Title: Sus scrofa Shootin-1 (SHTN1) [A0A8D0X225]

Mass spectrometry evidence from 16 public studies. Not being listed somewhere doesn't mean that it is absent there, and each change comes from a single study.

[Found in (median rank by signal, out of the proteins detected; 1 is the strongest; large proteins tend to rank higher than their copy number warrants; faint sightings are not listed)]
endometrium	rank 360 of 5100 (1 study)
pituitary gland	rank 540 of 6400 (1 study)
anterior pituitary cells	rank 790 of 6400 (1 study)
cerebral cortex	rank 1200 of 4600 (1 study)
caudate nucleus	rank 1300 of 5100 (1 study)
pancreatic ductal organoids	rank 1900 of 8300 (1 study)
granulosa cells	rank 1400 of 4300 (1 study)
pancreas	rank 2000 of 6500 (2 studies, 1500 to 2400)
oocytes	rank 1200 of 1700 (1 study)
IPEC-J2 cells (Sus scrofa with Salmonella enterica)	rank 1300 of 2100 (1 study)
ileum	rank 1800 of 3300 (1 study)
liver	rank 2500 of 5600 (1 study)
lung lower lobe	rank 2000 of 3200 (1 study)
lung upper lobe	rank 1900 of 2900 (1 study)
lung	rank 2700 of 4600 (1 study)
duodenum	rank 2300 of 3500 (1 study)
lung	rank 3300 of 6100 (1 study)

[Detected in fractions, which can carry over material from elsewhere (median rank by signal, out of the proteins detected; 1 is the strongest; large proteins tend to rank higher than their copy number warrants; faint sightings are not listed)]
seminal plasma, extracellular vesicles	rank 520 of 1800 (1 study)